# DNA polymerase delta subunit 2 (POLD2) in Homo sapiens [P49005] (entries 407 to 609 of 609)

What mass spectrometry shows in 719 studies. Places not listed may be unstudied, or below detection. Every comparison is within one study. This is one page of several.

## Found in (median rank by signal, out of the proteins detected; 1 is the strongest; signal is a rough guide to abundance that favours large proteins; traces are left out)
liver endothelial cells: no. 5000 of 8400 (1 study)
cardiac endothelial cells: no. 5000 of 8400 (1 study)
tumor: no. 4300 of 6200 (1 study)
OV231 cells: no. 4700 of 7200 (1 study)
retinal pigment epithelium: no. 4700 of 7100 (1 study)
organotypic epidermis: no. 4600 of 6700 (1 study)
cholangiocytes: no. 4800 of 7500 (1 study)
IMR-90 cells: no. 4900 of 7500 (1 study)
foreskin fibroblasts: no. 4800 of 7200 (1 study)
microglia: no. 4800 of 7200 (1 study)
placenta barrier model: no. 4800 of 7000 (1 study)
endothelial colony forming cells: no. 5200 of 8300 (1 study)
N/TERT-1 keratinocytes: no. 4800 of 6900 (1 study)
skin organoid epidermis: no. 4900 of 7100 (1 study)
Flp-In T-REx 293 cells: no. 5300 of 8300 (1 study)
HMC3 cells: no. 5300 of 8100 (2 studies, 5000 to 5600)
urothelial cells: no. 5100 of 7500 (1 study)
urothelial cells (Homo sapiens with BK polyomavirus): no. 5200 of 7500 (1 study)
blood outgrowth endothelial cells: no. 5500 of 8300 (1 study)
head and neck squamous cell carcinoma tumor: no. 5900 of 9200 (1 study)

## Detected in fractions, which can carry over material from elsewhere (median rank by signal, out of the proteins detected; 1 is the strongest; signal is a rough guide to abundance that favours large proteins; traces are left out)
HEK293T cells, gel filtration complex fractions: no. 280 of 1500 (1 study)
HEK293F cells, nucleus: no. 910 of 5100 (1 study)
SU-DHL-5 cells, chromatin: no. 760 of 3400 (1 study)
U2OS cells, nucleus: no. 920 of 3100 (1 study)
naive pluripotent stem cells, chromatin: no. 1300 of 5600 (1 study)
HEK293F cells, cytoplasm: no. 1500 of 5700 (1 study)
fibroblasts, nucleus: no. 2000 of 6600 (1 study)

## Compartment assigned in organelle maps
nucleus: NCI-H1568 cells, NCI-H1975 cells, NCI-H2009 cells, SGBS preadipocytes
nucleosol: HCC827 cells, MCF7 cells, NCI-H322 cells

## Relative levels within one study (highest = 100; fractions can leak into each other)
haematopoietic and lymphoid cancer cell lines 100, biliary tract cancer cell lines 83, esophagus cancer cell lines 75, bone cancer cell lines 71, down to pleura cancer cell lines 44
HT-29 cells 100, induced pluripotent stem cells 78, RKO cells 47
embryoid bodies 100, embryonic stem cells 89, foreskin fibroblasts 54
HL-60 cells 100, ML-2 cells 85, PLB-985 cells 78, KG-1a cells 76, down to SET-2 cells 26
RPMI-7951 cells 100, SH-4 cells 65, A375 cells 63, SK-MEL-1 cells 54, down to SK-MEL-3 cells 41
COR-L24 cells 100, KYSE-270 cells 89, SU.86.86 cells 76, TT cells 28
induced pluripotent stem cells 100, HUVEC 35, iPSC-derived endothelial cells 19
RPE1 cells 100, U2OS cells 94, HEK293T cells 79, HCT116 cells 57
HLE cells 100, SNU-387 cells 87, HLF cells 76, PH5CH hepatocytes 75, down to HepG2 cells 22
Jurkat cells 100, A431 cells 89, BLM cells 84, K562 cells 76, down to MCF7 cells 45
SW1990 cells 100, MIA PaCa-2 cells 63, Panc 10.05 cells 63, AsPC-1 cells 48, down to PANC-1 cells 37
HEK293 cells 100, Jurkat cells 73, MCF7 cells 60, K562 cells 55, down to HepG2 cells 4
HLE cells 100, SNU-387 cells 88, HLF cells 76, PH5CH cells 75, down to HepG2 cells 22
A2780 cells 100, ES-2 cells 69, IGROV1 cells 66, JHOC-5 cells 66, down to KURAMOCHI cells 33
fractions of neural stem cells: cytosol 100, whole 82, nucleus 47

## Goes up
primary B cells isolated from human peripheral blood and cultured; EBV infection (2 days) vs uninfected: 1.6x (n=3)
primary B cells isolated from human peripheral blood and cultured; EBV infection (4 days) vs uninfected: 3.8x (n=3)
primary B cells isolated from human peripheral blood and cultured; EBV infection (7 days) vs uninfected: 3.5x (n=3)
primary B cells isolated from human peripheral blood and cultured; EBV infection (14 days) vs uninfected: 2.8x (n=3)
primary B cells isolated from human peripheral blood and cultured; EBV infection (28 days) vs uninfected: 2.3x (n=3)
human BT-549 breast cancer cells vs human MCF-10A breast epithelial cells; BT-549 triple-negative breast cancer cells vs non-tumorigenic MCF-10A cells: 2x (n=9)
crude chromatin fraction of human HEK293 cells; heat shock vs control: 3.4x (n=3)
crude chromatin fraction of human HEK293 cells; heat shock followed by recovery vs control: 3.5x (n=3)
mitochondria isolated from human HEK293 cells; MG132 vs untreated, in wild type: 2.7x (n=3)
human HEK293T cells; MG132 vs DMSO in cysteine-free medium: 1.5x (n=4)
human HEK293T cells; MLN4924 vs DMSO in cysteine-free medium: 1.8x (n=4)
human induced pluripotent stem cells 201B7 vs human dermal fibroblasts HDF1388 in culture; iPSC 201B7 vs parental dermal fibroblasts: 3x (n=3)
early-stage non-small cell lung cancer tumours; large cell carcinoma vs adenocarcinoma: 1.3x (n=22)
early-stage non-small cell lung cancer tumours; large cell neuroendocrine carcinoma vs adenocarcinoma: 1.6x (n=10)
human MCF-7 breast cancer cells; 3T3-L1A-derived extracellular vesicles (2 µg/ml, 48 h) vs untreated: 2.1x (n=9)
human MDA-MB-231 breast cancer cells vs human MCF-10A breast epithelial cells; MDA-MB-231 triple-negative breast cancer cells vs non-tumorigenic MCF-10A cells: 3.2x (n=9)
extracellular vesicles secreted by human MOLM-14 acute myeloid leukemia cells; 100 nM crenolanib vs DMSO control: 1.5x (n=3)
3D neural stem cell spheroids derived from human SBAD2 iPSCs by neural induction vs human SBAD2 induced pluripotent stem cells; day 21 neural stem cells vs day 0 iPSCs: 1.7x (n=5)
single human PC3 prostate cancer cells; cisplatin-induced drug-resistant cells vs parental: 1.9x (n=72)
neurons differentiated from human pluripotent stem cells; fragile X syndrome vs control: quantified only in FXS (n=4)
laser-microdissected cells from formalin-fixed prostate tissue of a patient with signet ring cell carcinoma; signet ring carcinoma cells vs non-cancerous epithelial cells: 2.3x (n=3)
human RD embryonal rhabdomyosarcoma cells; STAU1 knockdown vs control: 1.5x (n=3)
human induced pluripotent stem cell-derived retinal pigment epithelium monolayers; 48 h after enzymatic dissociation vs undissociated monolayer: 1.7x (n=3)
in vitro differentiated human SGBS adipocytes; rosiglitazone vs DMSO (8 days): 1.6x (n=3)
human TIG-3 diploid fibroblasts and lines derived from them; hTERT and SV40 T antigen immortalized vs parental: 2.3x (n=4)
human U251 glioblastoma cells under continuous temozolomide treatment; temozolomide for 3 days vs untreated: 1.5x (n=5)

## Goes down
human 1BR3-hTERT immortalized fibroblasts; 6 Gy irradiation (48 h) vs untreated, in PBRM1 knockout cells: 1.9x (n=2)
human 22Rv1 prostate cancer cells; PeS-9 (4 µM, 48 h) vs DMSO vehicle: 2.2x (n=3)
human A375 melanoma cells; auranofin vs untreated control: 1.7x (n=3)
human A375 melanoma cells; riboflavin-deficient vs 1 µM riboflavin medium, 96 h: 1.7x (n=5)
human A375 melanoma cells; riboflavin-deficient vs 1 µM riboflavin medium, 144 h: 4.1x (n=5)
human A549 lung adenocarcinoma cells; bleomycin (60 ug/mL, 72 h) vs DMSO control: 2.6x (n=5)
human A549 lung carcinoma cells; cisplatin vs dimethylformamide vehicle: 1.7x (n=5)
human A549 lung carcinoma cells; PRDX6 knockdown vs control siRNA: 2.6x (n=3)
human BT474 breast cancer cells; 20 µM E2 vs untreated: 1.7x (n=4)
10-week cortical organoids differentiated from human induced pluripotent stem cells vs human induced pluripotent stem cells (UCLiOO017-A-1 line); cortical organoids (IDMA medium) vs undifferentiated iPSCs: 7.9x (n=3)
10-week cortical organoids differentiated from human induced pluripotent stem cells vs human induced pluripotent stem cells (UCLiOO017-A-1 line); cortical organoids (BrainPhys medium) vs undifferentiated iPSCs: 11x (n=3)
CT5-3hTERT cancer-associated fibroblast spheroids; everolimus vs DMSO: 1.8x (n=3)
cultured human cells; covalent PIN1 inhibitor CL41 vs DMSO: 1.4x (n=2)
cultured human cells (FamB set); Torin plus ATR inhibitor vs Torin alone: 1.4x (n=4)
human neural stem cells differentiated in culture for 14 days vs human neural stem cells in culture; 14 days of differentiation (PBS) vs undifferentiated: 1.8x (n=3)
human EW-22 Ewing sarcoma cells with doxycycline-inducible EWSR1-FLI1 shRNA; doxycycline-induced EWSR1-FLI1 knockdown vs untreated: 1.8x (n=3)
human EW-3 Ewing sarcoma cells with doxycycline-inducible EWSR1-ERG shRNA; doxycycline-induced EWSR1-ERG knockdown vs untreated: 1.6x (n=3)
patient-derived GNS166 glioma stem cells cultured as adherent neural stem cell cultures; 5 µM FRB44 vs untreated: 1.8x (n=4)
patient-derived GNS166 glioma stem cells cultured as adherent neural stem cell cultures; 5 µM FRB56 vs untreated: 1.6x (n=4)
human HCC827 lung adenocarcinoma cells; gefitinib-resistant HCC827/GR vs parental HCC827: 2.4x (n=3)
human HCCLM3 hepatocellular carcinoma cells; TGFB1 (10 ng/mL, 48 h) vs untreated: 1.7x (n=3)
human HEK293T cells; OX40L overexpression vs wild type: 1.6x (n=4)
human HEK293T cells; chronic heat stress 39 °C for 1 day vs 37 °C, wild type: 1.7x (n=3)
human HEK293T cells; chronic heat stress 39 °C for 4 days vs 37 °C, Hsp90α knockout: 1.5x (n=3)
AIFM1 complex size-exclusion fractions (100-200 kDa) of lysates from human HEK293T cells; AIFM1 knockout vs wild type: 1.6x (n=4)
human embryonic stem cell-derived skeletal muscle myotubes (GENEA016 line) differentiated in culture; testosterone, follistatin and myokine cocktail combined vs untreated: 1.7x (n=3)
immortalized human gingival keratinocyte HGEK-16 cells; HK83 Δhcp vs wild-type HK83, both with A. actinomycetemcomitans JP2: 2.6x (n=6)
human HMC3 microglial cells; narciclasine (24 h) vs DMSO: 1.9x (n=3)
human Hs578T breast cancer cells; CD44 siRNA knockdown vs control: 1.4x (n=3)
human HT-1080 fibrosarcoma cells; miR-940 overexpression vs control pre-miR transfection: 1.5x (n=4)
human HT29 colorectal cancer cells; PHD2 and GSTP1 double knockout vs control: 1.9x (n=3)
NP-40-insoluble fraction of human IMR90 lung fibroblasts; replicative senescent vs proliferative: 2x (n=4)
NP-40-insoluble fraction of human IMR90 lung fibroblasts; replicative senescent vs proliferative, both ATP-supplemented: 1.9x (n=4)
NP-40-soluble fraction of human IMR90 lung fibroblasts; replicative senescent vs proliferative: 1.6x (n=4)
total lysate of human IMR90 lung fibroblasts; replicative senescent vs proliferative: 1.7x (n=4)
proliferative early-passage human IMR90 lung fibroblasts; Inflachromene (5 days) vs untreated: 4.1x (n=3)
proliferative early-passage human IMR90 lung fibroblasts; DMAG-17 (3 days) vs untreated: 2.7x (n=3)
proliferative early-passage human IMR90 lung fibroblasts; serum starvation (0.01% FBS, 1 day) vs complete medium: 2.9x (n=3)
proliferative early-passage human IMR90 lung fibroblasts; hydrogen peroxide (2 h, lysed 24 h later) vs untreated: 2x (n=3)
human IMR90 lung fibroblasts; replicative senescence vs proliferative cells: 1.6x (n=4)
human hiPSC-derived Ngn2-induced neurons vs human hiPSCs; Ngn2-induced neurons (18 days) vs hiPSCs: 5.4x (n=2)
H9 human embryonic stem cells differentiating into induced neurons by NGN2 induction; day 6 vs day 0 of neuronal differentiation: 1.4x (n=2)
H9 human embryonic stem cells differentiating into induced neurons by NGN2 induction; day 8 vs day 0 of neuronal differentiation: 1.8x (n=2)
H9 human embryonic stem cells differentiating into induced neurons by NGN2 induction; day 10 vs day 0 of neuronal differentiation: 1.9x (n=2)
H9 human embryonic stem cells differentiating into induced neurons by NGN2 induction; day 12 vs day 0 of neuronal differentiation: 2.2x (n=2)
human iPSC-derived NGN2-induced glial-free excitatory neurons (igNeurons) differentiated from iPSCs; day 40 neurons vs undifferentiated iPSCs: quantified only in iPSC day 0 (n=3)
human iPSC-derived cells carrying doxycycline-inducible NGN2, cultured feeder-free; day 7 of neuronal induction vs undifferentiated iPSCs: 5.7x (n=3)
human iPSC-derived cells carrying doxycycline-inducible NGN2, cultured feeder-free; day 14 of neuronal induction vs undifferentiated iPSCs: 2.8x (n=3)
human iPSC-derived cardiomyocytes; day 60 vs day 5 of maturation, wild type: 5.8x (n=3)
human iPSC-derived cardiomyocytes; day 60 vs day 5 of maturation, cTnC D65A mutant: 7.9x (n=3)
human iPSC-derived endothelial cells vs human induced pluripotent stem cells; iPSC-derived endothelial cells (day 21) vs undifferentiated iPSCs: 4.9x (n=3)
human induced pluripotent stem cells differentiated into keratinocytes in culture; day 17 of differentiation vs day 0: 2.9x (n=5)
human KOLF2.1J iPSCs differentiated into neurons in culture; day 7 of neuronal differentiation vs undifferentiated iPSCs: 6.3x (n=5)
human KOLF2.1J iPSCs differentiated into neurons in culture; day 10 of neuronal differentiation vs undifferentiated iPSCs: 6x (n=5)
human KOLF2.1J iPSCs differentiated into neurons in culture; day 14 of neuronal differentiation vs undifferentiated iPSCs: 6.2x (n=5)
human KOLF2.1J iPSCs differentiated into neurons in culture; day 21 of neuronal differentiation vs undifferentiated iPSCs: 5.4x (n=5)
human KOLF2.1J iPSCs differentiated into neurons in culture; day 28 of neuronal differentiation vs undifferentiated iPSCs: 6.9x (n=5)
human NGN3-inducible iPSC-derived neurons (NGN3m line) differentiated in culture; day 5 vs day 0 of doxycycline-induced NGN3 differentiation: 1.9x (n=3)
human NGN3-inducible iPSC-derived neurons (NGN3m line) differentiated in culture; day 5 vs day 3 of doxycycline-induced NGN3 differentiation: 1.7x (n=3)
human Ff-I01 iPSCs differentiated into hepatocyte-like cells in 2D culture; day 4 of differentiation vs day 0 iPSCs: 1.5x (n=2)
human Ff-I01 iPSCs differentiated into hepatocyte-like cells in 2D culture; day 7 of differentiation vs day 0 iPSCs: 1.8x (n=3)
human Ff-I01 iPSCs differentiated into hepatocyte-like cells in 2D culture; day 9 of differentiation vs day 0 iPSCs: 2x (n=3)
human Ff-I01 iPSCs differentiated into hepatocyte-like cells in 2D culture; day 11 of differentiation vs day 0 iPSCs: 2.7x (n=3); this study has 3 more such comparisons
human jejunal enteroids derived from adult stem cells; basal-out suspension culture vs Matrigel culture, both in differentiation medium for 6 days: 1.9x (n=4)
human jejunal enteroids derived from adult stem cells; apical-out suspension culture vs Matrigel culture, both in differentiation medium for 6 days: 8.6x (n=4)
human K562 cells with SNORD127 gene inactivated; PMA vs untreated, in SNORD127-inactivated cells: 1.8x (n=3)
human K562 cells with SNORD98 gene inactivated; PMA vs untreated, in SNORD98-inactivated cells: 1.6x (n=4)
human K562 cells with SNORD91A gene inactivated; PMA vs untreated, in SNORD91A-inactivated cells: 1.8x (n=4)
human K562 cells; 10-fold excess cysteine vs complete medium (24 h): 1.6x (n=4)
immortalized human KM155C25 skeletal muscle satellite cells; differentiation day 2 (48 h) vs proliferating myoblasts (day -1): 1.4x (n=3)
immortalized human KM155C25 skeletal muscle satellite cells; differentiation day 3 (72 h) vs proliferating myoblasts (day -1): 1.6x (n=3)
immortalized human KM155C25 skeletal muscle satellite cells; differentiation day 4 (96 h) vs proliferating myoblasts (day -1): 1.8x (n=3)
human LNCaP cells grown in charcoal-stripped serum medium; 10 nM R1881 vs ethanol vehicle: 3.1x (n=3)
human LNCaP cells; compound T (48 h) vs DMSO: 1.8x (n=3)
human LUHMES cells differentiated towards neurons in culture; day 15 of differentiation vs day 0, wild type: 3.9x (n=3)
human MCF-7 breast cancer cells; FGF2 (24 h) vs control: 1.5x (n=3)
human MDA-MB-231 breast cancer cells; palbociclib (7 days) vs DMSO, in serum-containing medium: 2.6x (n=2)
human MDA-MB-231 breast cancer cells; palbociclib (7 days) vs DMSO, serum-free medium for the last 24 h: 2.1x (n=3)
human MDA-MB-231 triple-negative breast cancer cells; TR-57 (150 nM, 48 h) vs DMSO vehicle: 2x (n=11)
Mel-167 circulating melanoma tumor cell line with doxycycline-inducible CTTN shRNA; doxycycline-induced CTTN knockdown vs uninduced: 1.5x (n=3)
human MHH-ES-1 Ewing sarcoma cells with doxycycline-inducible EWSR1-FLI1 shRNA; doxycycline-induced EWSR1-FLI1 knockdown vs untreated: 1.9x (n=3)
human MO3.13 oligodendroglial cell line; PMA (96 h) vs untreated: 1.6x (n=3)
human MO3.13 oligodendroglial cell line; PMA vs untreated: 2x (n=3)
human NB1 neuroblastoma cells; ALKAL2 with lorlatinib vs ALKAL2 alone, 24 h: 1.3x (n=2)
human OMM2.5 uveal melanoma cells expressing Cas9 with a doxycycline-inducible CDS2 sgRNA; doxycycline-induced CDS2 knockout vs DMSO vehicle: 1.8x (n=3)
pancreatic cells differentiated in vitro from human embryonic stem cell line HUES8; day 59 duct-like organoids vs day 13 pancreatic progenitors: 1.4x (n=3)
human PC3 cells; compound T (48 h) vs DMSO: 1.8x (n=3)
human PC-3 prostate cancer cells; β-boswellic acid (50 µM, 48 h) vs untreated: 1.6x (n=3)
human ReNcell neural stem cells differentiated into neurons; day 3 vs day 0 of neuronal induction, 2D culture: 2.7x (n=2)
human ReNcell neural stem cells differentiated into neurons; day 8 vs day 0 of neuronal induction, 2D culture: 3x (n=2)
human ReNcell neural stem cells differentiated into neurons; day 18 vs day 0 of neuronal induction, 2D culture: 2.3x (n=2)
human ReNcell neural stem cells differentiated into neurons; day 3 vs day 0 of neuronal induction, 3D culture: 1.6x (n=2); this study has 2 more such comparisons
in vitro differentiated human SGBS adipocytes; 10 µM TBBPA vs DMSO (8 days): 1.6x (n=4)
human SH-SY5Y neuroblastoma cells; differentiated vs undifferentiated, wild type: 1.6x (n=3)
human SH-SY5Y neuroblastoma cells; FT671 vs DMSO, undifferentiated: 2.1x (n=3)
human SH-SY5Y neuroblastoma cells; differentiation for 10 days vs undifferentiated, wild type: 2.9x (n=3)
human SKOV3-IP1 ovarian cancer cells; 500 nM decitabine vs untreated: 1.5x (n=3)
human SW620 colorectal cancer cells; oxaliplatin vs untreated, both with OGT knockdown: quantified only in siOGT (n=3)
human SW620 colorectal adenocarcinoma cells; Pladienolide B (1.5 nM, 48 h) vs untreated: 1.4x (n=3)
intact dorsal forebrain-enriched telencephalic organoids grown from human H9 embryonic stem cells; day 60 vs day 40: 1.3x (n=3)
PMA-differentiated human THP-1 macrophages vs human THP-1 cells; PMA-differentiated M0 macrophages vs undifferentiated THP-1 monocytes: 2.2x (n=3)
human U2OS osteosarcoma cells; Nutlin-3a (24 h) vs DMSO, in RFX7 knock-out cells: 1.5x (n=10)
human WaGa Merkel cell carcinoma cells; TA shRNA knockdown vs no knockdown, both with doxycycline for 9 days: 3.6x (n=3)
human WaGa Merkel cell carcinoma cells; TA shRNA knockdown vs wild type (10 days): 2.2x (n=3)

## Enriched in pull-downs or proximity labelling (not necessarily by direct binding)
anti-FLAG pull-downs from human 293GP cells; FLAG-RSK3 pull-down vs empty FLAG vector pull-down: quantified only in FLAG-RSK3 (n=3)
RIME pull-downs from human 42D enzalutamide-resistant prostate cancer cells; ARNTL pull-down vs IgG, enzalutamide-resistant 42D cells: 5.3x (n=4)
chromatin immunoprecipitates from doxycycline-induced human H9-TCF7L1 embryonic stem cells; anti-FLAG (FLAG-TCF7L1) pull-down vs IgG control: 14x (n=3)
anti-HA pull-downs from formaldehyde-crosslinked human HAP1 cells; SRBD1-HA pull-down vs parental cells without HA tag: 2.1x (n=4)
pull-downs from the nuclear fraction of DSP-crosslinked human HEK293-F cells; anti-CCT3 IP vs mock IgG IP, nuclear fraction: quantified only in nucleus CCT3 (n=4)
Strep affinity pull-downs from human HEK293T cells; TwinStrep-AMPK alpha1 pull-down vs vector control pull-down: 4.4x (n=3)
anti-GFP chromatin pull-downs from human HEK293T cells with doxycycline-induced GFP-tagged protein; ZBTB7A-GFP pull-down vs GFP alone: quantified only in ZBTB7A-GFP (n=2)
streptavidin pull-downs of biotinylated proteins from human HEK293 T-REx cells expressing miniTurboID-V5; PRICKLE2 miniTurboID vs miniTurboID alone: 4.1x (n=5)
streptavidin pull-downs of biotinylated proteins from human HEK293 T-REx cells expressing miniTurboID-V5; PRICKLE3 miniTurboID vs miniTurboID alone: 4.5x (n=5)
human NCI-H69 small cell lung cancer cells; EZH2 ProtA-TurboID vs IgG control, after DMSO: 2.1x (n=3)

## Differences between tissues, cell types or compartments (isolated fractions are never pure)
Homo sapiens; cancer-associated fibroblasts vs cancer cell lines: 2.4x lower (n=3)
microdissected layers of human developing neocortex; cortical plate vs ventricular zone: 8x lower (n=4, technical repeats)
Homo sapiens; foreskin fibroblasts vs H9 embryonic stem cells: 1.6x lower (n=3)
Homo sapiens; foreskin fibroblasts vs HS980 embryonic stem cells: 1.4x lower (n=3)
Homo sapiens; immortalized HCMEC/D3 cells vs primary HBMVEC: 1.9x higher (n=3)
Homo sapiens HEK293F cells; nuclear fraction vs cytoplasmic fraction: 2.2x higher (n=4)
Homo sapiens; HepG2 cells vs PH5CH hepatocytes: 3.5x lower (n=3)
Homo sapiens; HUVECs vs iPSCs: 2.6x lower (n=3)
Homo sapiens; KURAMOCHI vs NIHOVCAR3 cells: 1.7x lower (n=6)
human neural stem cells; nucleus vs whole cell input: 1.8x lower (n=4)
human neural stem cells; nucleus vs cytosol: 2.2x lower (n=4)
Homo sapiens; hSYN1::dTomato+ neurons vs SOX2::EGFP+ progenitors at day 40: 2.2x lower (n=3)
Homo sapiens; hSYN1::dTomato+ neurons vs SOX2::EGFP+ progenitors at day 60: 2.1x lower (n=3)
Homo sapiens; hSYN1::dTomato+ neurons vs SOX2::EGFP+ progenitors at day 90: 2.1x lower (n=3)
Homo sapiens; hSYN1::dTomato+ neurons vs SOX2::EGFP+ progenitors at day 120: 2.2x lower (n=3)
Homo sapiens; RKO cells vs iPSCs: 1.6x lower (n=3)

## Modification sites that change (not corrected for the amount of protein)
K260 acetylation (P49005): human HAP1 cells; HDAC3 knockout with catalytically inactive HDAC3 vs wild type: 1.4x lower (n=3)
S112 phosphorylation (P49005): human BT-474 cells; 10% serum (10 min) vs untreated: 3.1x lower (n=4)
S257 phosphorylation (P49005): human ML-1 cells; 10% serum (10 min) vs untreated: 53x higher (n=4)